# Protein THEM6 (THEM6) in Homo sapiens (entries 1 to 231 of 695)

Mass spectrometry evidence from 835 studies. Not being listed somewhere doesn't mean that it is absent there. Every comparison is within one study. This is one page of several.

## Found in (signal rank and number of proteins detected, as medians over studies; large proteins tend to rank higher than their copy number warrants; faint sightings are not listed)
SW1463 cells | rank 300 of 8600 (1 study)
gastric tumor tissue | rank 140 of 1500 (1 study)
NCI-H660 cells | rank 360 of 9500 (1 study)
patient-derived tumoroids | rank 360 of 6600 (1 study)
NUGC-4 cells | rank 230 of 2300 (1 study)
MKN45 cells | rank 310 of 2400 (1 study)
KM12SM cells | rank 520 of 6700 (1 study)
Calu-3 cells | rank 610 of 7400 (2 studies, 400 to 820)
Purkinje cells | rank 430 of 3400 (1 study)
KM12C cells | rank 670 of 6800 (1 study)
Calu-3 cells (Homo sapiens with Severe acute respiratory syndrome coronavirus 2) | rank 780 of 7400 (4 studies, 550 to 2400)
NCI-H292 cells | rank 410 of 2000 (1 study)
RT-112 cells | rank 490 of 2600 (1 study)
MDA-MB-415 cells | rank 610 of 4000 (1 study)
bile duct | rank 650 of 4600 (1 study)
OE33 cells | rank 730 of 4600 (2 studies, 640 to 810)
PeTa cells | rank 680 of 3700 (1 study)
pancreatic stroma | rank 820 of 5300 (1 study)
KURAMOCHI cells | rank 800 of 5100 (1 study)
BT-20 cells | rank 890 of 6000 (2 studies, 620 to 1200)
WaGa cells (Homo sapiens with Merkel cell polyomavirus) | rank 750 of 4200 (1 study)
HCC1937 cells | rank 740 of 4100 (1 study)
prostate cancer cells | rank 980 of 7100 (3 studies, 330 to 1100)
temporal artery | rank 770 of 4200 (1 study)
primary hepatocytes | rank 840 of 4900 (3 studies, 820 to 880)
prostate cancer organoids | rank 1000 of 7100 (1 study)
A431 cells | rank 1100 of 7900 (3 studies, 990 to 1200)
CaOV3 cells | rank 910 of 5000 (1 study)
OVSAHO cells | rank 900 of 5000 (1 study)
MCF-7 cells | rank 890 of 4700 (27 studies, middle half 730 to 1600)
hepatocytes | rank 780 of 3500 (7 studies, 710 to 1400)
prostate tumor orthograft (Homo sapiens with Mus musculus) | rank 720 of 3000 (1 study)
BT-474 cells | rank 1000 of 6100 (3 studies, 940 to 3200)
HT-29 cells | rank 1200 of 7500 (5 studies, 140 to 4400)
blood | rank 800 of 3400 (1 study)
LNCaP cells | rank 1100 of 6000 (7 studies, 680 to 1900)
pancreatic neuroendocrine neoplasm | rank 1200 of 7000 (1 study)
occipital artery | rank 930 of 4200 (1 study)
HEK293 Flp-In cells | rank 1300 of 8400 (1 study)
iPSC-derived dopaminergic neurons | rank 1400 of 8800 (1 study)
anterior lens capsule | rank 1100 of 5500 (1 study)
SK-MEL-147 cells | rank 1400 of 8000 (1 study)
enteroids | rank 1200 of 6300 (1 study)
H441 cells | rank 1400 of 7600 (3 studies, 1200 to 2200)
TT cells | rank 1400 of 8100 (1 study)
liver | rank 1100 of 4700 (19 studies, middle half 880 to 1700)
Merkel cell carcinoma xenograft tumor (Homo sapiens with Mus musculus) | rank 1700 of 11000 (1 study)
pancreatic stellate cells | rank 1100 of 4200 (1 study)
OE19 cells | rank 940 of 3200 (1 study)
2-cell embryo | rank 1300 of 6100 (1 study)
colon goblet cells | rank 1400 of 6800 (1 study)
craniopharyngioma | rank 1000 of 3600 (1 study)
skin tumor | rank 1400 of 6500 (1 study)
telencephalic organoids | rank 1300 of 5900 (1 study)
SK-MEL-2 cells | rank 1400 of 6600 (1 study)
Huh1 cells | rank 1300 of 5900 (2 studies, 1100 to 1600)
VCaP cells | rank 1400 of 6300 (2 studies)
exocrine pancreas | rank 1300 of 5800 (2 studies, 1000 to 1700)
BLM cells | rank 1600 of 7700 (1 study)
pancreas | rank 1200 of 4500 (5 studies, 820 to 1600)
MKL-1 cells (Homo sapiens with Merkel cell polyomavirus) | rank 1100 of 3900 (1 study)
pancreatic ductal adenocarcinoma xenograft (Homo sapiens with Mus musculus) | rank 960 of 2800 (1 study)
NCI-H23 cells | rank 1300 of 5400 (2 studies, 1100 to 1600)
gastric cancer cell lines | rank 1600 of 7500 (1 study)
KM12 cells | rank 1400 of 5500 (2 studies, 770 to 2000)
143B cells | rank 1200 of 4500 (1 study)
D283 Med cells | rank 1800 of 9600 (1 study)
intestinal organoid monolayers (Homo sapiens with microbial community) | rank 1500 of 6300 (1 study)
colorectal cancer organoids | rank 1300 of 4600 (4 studies, 740 to 3500)
CD8+ CAR-T cells | rank 1500 of 6400 (1 study)
OMM2.3 cells | rank 1100 of 3300 (1 study)
HMy2.C1R cells | rank 1700 of 7700 (1 study)
skeletal muscle fibers | rank 830 of 1900 (4 studies, 700 to 1400)
cervical squamous cell carcinoma cells | rank 1500 of 6300 (1 study)
thoracic aorta | rank 1600 of 6800 (1 study)
DU145 cells | rank 1500 of 6200 (2 studies, 1300 to 1700)
KM12L4a cells | rank 1400 of 5600 (1 study)
SK-BR-3 cells | rank 1400 of 5600 (3 studies, 1300 to 3200)
PSN1 cells | rank 1800 of 8900 (1 study)
OV231 cells | rank 1600 of 7200 (1 study)
OVCAR-8 cells | rank 1500 of 6000 (3 studies, 1000 to 3100)
LPS141 cells | rank 1600 of 6600 (1 study)
rectal cancer | rank 1200 of 4000 (1 study)
HSC-6 cells | rank 1100 of 3200 (1 study)
intestinal epithelial cell monolayers | rank 1500 of 5500 (1 study)
CD4+ CAR-T cells | rank 1400 of 5100 (1 study)
hepatocyte spheroids | rank 1100 of 3200 (3 studies, 1100 to 1400)
skeletal muscle | rank 1200 of 3700 (6 studies, 96 to 1800)
meninges | rank 1100 of 3100 (1 study)
LS180 cells | rank 2100 of 11000 (1 study)
KG-1 cells | rank 1600 of 6000 (1 study)
HEK293T cells (Homo sapiens with Severe acute respiratory syndrome coronavirus 2) | rank 1500 of 5200 (1 study)
mobilized peripheral blood CD34+ cells | rank 1800 of 8300 (1 study)
infected red blood cells (Plasmodium falciparum with Homo sapiens) | rank 880 of 1900 (1 study)
HaCaT cells | rank 1600 of 6200 (4 studies, 520 to 2600)
Capan-2 cells | rank 1400 of 4900 (1 study)
liver metastasis | rank 1700 of 7000 (1 study)
adipocytes | rank 1300 of 3700 (2 studies, 1000 to 1500)
SW620 cells | rank 1700 of 6700 (4 studies, 1100 to 2000)
colorectal adenoma | rank 1500 of 5200 (2 studies, 1200 to 1800)
T47D cells | rank 1400 of 4700 (6 studies, 1200 to 3100)
breast cell lines | rank 1000 of 2300 (1 study)
MCF7-TR cells | rank 1200 of 3100 (1 study)
HCCLM3 cells | rank 1600 of 5800 (1 study)
glioma stem cells | rank 1800 of 7000 (3 studies, 1100 to 4600)
breast tumor | rank 1400 of 4100 (7 studies, 320 to 1800)
LGG275 astrocytoma cells | rank 1500 of 5300 (1 study)
bladder cancer cell lines | rank 1500 of 4900 (1 study)
HepAD38 cells | rank 1400 of 4400 (1 study)
aortic endothelial cells | rank 2000 of 8600 (1 study)
oocytes | rank 930 of 1900 (1 study)
CA1 region of hippocampus | rank 1600 of 5300 (1 study)
OVCAR-3 cells | rank 2000 of 8700 (2 studies, 1300 to 2700)
22Rv1 cells | rank 1600 of 5600 (6 studies, 900 to 4700)
COR-L24 cells | rank 2000 of 8500 (1 study)
PC-3 cells | rank 1700 of 6400 (9 studies, middle half 1400 to 2000)
UPMM2 cells | rank 1200 of 3000 (1 study)
NIH:OVCAR-3 cells | rank 1500 of 4900 (1 study)
kidney tubules | rank 1500 of 5000 (1 study)
double-positive cells | rank 1700 of 5800 (1 study)
A2780 cells | rank 1800 of 6300 (2 studies, 1400 to 2100)
melanoma | rank 1900 of 7300 (3 studies, 1500 to 3100)
brain | rank 1600 of 5100 (3 studies, 1100 to 3000)
heart | rank 1500 of 4300 (2 studies, 1300 to 1600)
SW480 cells | rank 1900 of 7400 (6 studies, 1500 to 3000)
skull | rank 1400 of 4200 (2 studies, 800 to 2100)
iPSC-derived macrophages | rank 1800 of 6400 (2 studies, 1100 to 2400)
liver spheroids | rank 1400 of 3700 (2 studies, 960 to 1800)
germinal vesicle oocytes | rank 1700 of 6000 (1 study)
liver endothelial cells | rank 2100 of 8400 (1 study)
oral squamous cell carcinoma | rank 1500 of 4600 (1 study)
CHME3 cells | rank 1400 of 3800 (1 study)
kidney cortex | rank 1600 of 4600 (2 studies, 1500 to 1600)
QBI-293 cells | rank 1900 of 7000 (1 study)
451Lu cells | rank 1400 of 4000 (1 study)
diffuse intrinsic pontine glioma cells | rank 1200 of 2600 (1 study)
hippocampus | rank 1700 of 5300 (1 study)
UPMM3 cells | rank 1300 of 3200 (1 study)
ovarian tumor | rank 2000 of 7300 (3 studies, 1800 to 2300)
colon organoids | rank 1300 of 3300 (3 studies, 840 to 1800)
NB1 cells | rank 2100 of 8300 (2 studies, 1800 to 2500)
ME-1 cells | rank 1800 of 5800 (1 study)
ABC-1 cells | rank 1400 of 3300 (1 study)
intestine | rank 1200 of 2600 (1 study)
JHOC-5 cells | rank 2000 of 6900 (2 studies, 1400 to 2500)
platelets | rank 1500 of 3800 (2 studies, 1200 to 1700)
neurons | rank 1800 of 5800 (1 study)
ES-2 cells | rank 1600 of 4800 (1 study)
liver sinusoidal endothelial cells | rank 2000 of 6800 (1 study)
lung adenocarcinoma cells | rank 2000 of 7100 (2 studies, 1700 to 2300)
AGS cells | rank 1700 of 5300 (3 studies, 1100 to 2200)
differentiated neural progenitor cells | rank 1800 of 5900 (1 study)
A549 cells (Homo sapiens with Influenza A virus) | rank 2200 of 8600 (3 studies, 2100 to 2800)
HepG2 cells | rank 1900 of 6400 (18 studies, middle half 1500 to 2100)
MOLM-13 cells | rank 2100 of 7600 (2 studies, 1900 to 2300)
esophagus | rank 1800 of 5900 (2 studies, 940 to 2700)
iris | rank 1300 of 2800 (1 study)
breast | rank 1800 of 5900 (3 studies, 1800 to 2300)
AC16 cells | rank 1900 of 6500 (2 studies, 1300 to 2500)
Caco-2 cells | rank 1700 of 4900 (4 studies, 1600 to 2500)
kidney | rank 1600 of 4200 (4 studies, 1300 to 1800)
proximal tubular epithelial cells | rank 1900 of 6400 (1 study)
urothelial tumor cells | rank 1500 of 3700 (1 study)
SU.86.86 cells | rank 2200 of 7900 (1 study)
T24 cells | rank 1900 of 6400 (2 studies, 1700 to 2200)
cultured cancer cells | rank 2200 of 8300 (1 study)
DAOY cells | rank 1900 of 5900 (2 studies, 1800 to 2000)
brain endothelial cells | rank 2300 of 8500 (1 study)
iPSC-derived cardioids | rank 1700 of 4600 (1 study)
SK-N-BE(2) cells | rank 2000 of 6600 (2 studies)
neural progenitor cells | rank 2000 of 6500 (2 studies, 1200 to 2800)
MDA-MB-468 cells | rank 1900 of 5600 (5 studies, 1300 to 2400)
pancreatic islets | rank 1900 of 5800 (2 studies, 960 to 2800)
perirhinal cortex | rank 1800 of 4900 (1 study)
transplanted colon organoids | rank 1700 of 4700 (1 study)
RKO cells | rank 1900 of 5900 (7 studies, 1500 to 3300)
gingival fibroblasts (Homo sapiens with Human alphaherpesvirus 1) | rank 1800 of 5200 (1 study)
iPSC-derived endothelial cells | rank 2100 of 6700 (1 study)
NUGC cells | rank 1200 of 2200 (1 study)
A549 cells (Homo sapiens with Influenza B virus) | rank 1900 of 5300 (1 study)
leukemic stem/progenitor cells | rank 2300 of 7800 (1 study)
CD4+ T cells | rank 2200 of 7700 (2 studies, 990 to 3500)
EBC-1 cells | rank 2200 of 7100 (1 study)
IGROV1 cells | rank 1800 of 5200 (1 study)
skull bone marrow | rank 1700 of 4300 (1 study)
pancreatic β-like cell spheroids | rank 1200 of 2400 (1 study)
N/TERT-1 keratinocytes | rank 2100 of 6900 (1 study)
nasal epithelium ALI culture (Homo sapiens with Severe acute respiratory syndrome coronavirus 2) | rank 1700 of 4300 (1 study)
skin-derived mast cells | rank 1700 of 4100 (1 study)
lung endothelial cells | rank 2400 of 8500 (1 study)
adrenal gland | rank 2100 of 6300 (3 studies, 1200 to 2200)
BEAS-2B cells | rank 1900 of 5100 (2 studies, 1300 to 2400)
MV4-11 cells | rank 2100 of 6700 (5 studies, 1400 to 3200)
nasal epithelium ALI culture | rank 1700 of 4300 (1 study)
Flp-In 293 cells | rank 2300 of 7700 (1 study)
skin | rank 1800 of 4700 (3 studies, 1400 to 2400)
interventricular septum | rank 1900 of 5400 (1 study)
SCC-25 cells | rank 1500 of 3300 (1 study)
KYSE-270 cells | rank 2400 of 8300 (1 study)
H4 cells | rank 1900 of 5100 (1 study)
iPSC-derived cortical neurons | rank 1800 of 4600 (1 study)
BT12 cells | rank 1300 of 2400 (1 study)
urothelial tumoroids | rank 1700 of 3800 (1 study)
NCI-H1975 cells | rank 2400 of 7900 (1 study)
kidney endothelial cells | rank 2500 of 8500 (1 study)
C3A cells | rank 1600 of 3400 (1 study)
293T cells | rank 2400 of 7600 (1 study)
MCF10A cells | rank 2200 of 6300 (7 studies, 490 to 3400)
NCI-H2030 cells | rank 2000 of 5600 (2 studies, 1500 to 2600)
placental villi (Homo sapiens with Zika virus) | rank 1500 of 3200 (1 study)
Caco-2 cells (Homo sapiens with Severe acute respiratory syndrome coronavirus 2) | rank 2100 of 5900 (2 studies, 1700 to 2500)
gastric tumor tissue immune cells | rank 1100 of 1600 (1 study)
AML blasts | rank 2100 of 5800 (2 studies, 1200 to 3000)
dentate gyrus | rank 1900 of 4900 (1 study)
placental villi | rank 1600 of 3200 (1 study)
Hs 766T cells | rank 1400 of 2700 (1 study)
temporal cortex | rank 1900 of 4800 (2 studies, 1900 to 2000)
MAST109 cells | rank 2600 of 8700 (1 study)
HPAF-II cells | rank 1400 of 2700 (3 studies, 900 to 1800)
skin organoid epidermis | rank 2300 of 7100 (1 study)
A549 cells (Homo sapiens with Human adenovirus C serotype 5) | rank 2100 of 5600 (1 study)
stem cell-derived islets | rank 1900 of 4700 (1 study)
glioblastoma cells | rank 2400 of 7200 (3 studies, 2100 to 2600)
lung | rank 1900 of 4700 (7 studies, 620 to 2400)
left ventricle myocardium | rank 1500 of 2700 (1 study)
keratinocytes | rank 1800 of 4000 (2 studies, 1200 to 2400)
H292 cells | rank 1200 of 1700 (1 study)
293T cells (Homo sapiens with Severe acute respiratory syndrome coronavirus 2) | rank 2500 of 7600 (1 study)
HUVEC | rank 2500 of 7500 (4 studies, 1700 to 4100)
hepatic stellate cells | rank 2300 of 6400 (1 study)
HepaRG cells | rank 1400 of 2200 (2 studies, 1300 to 1400)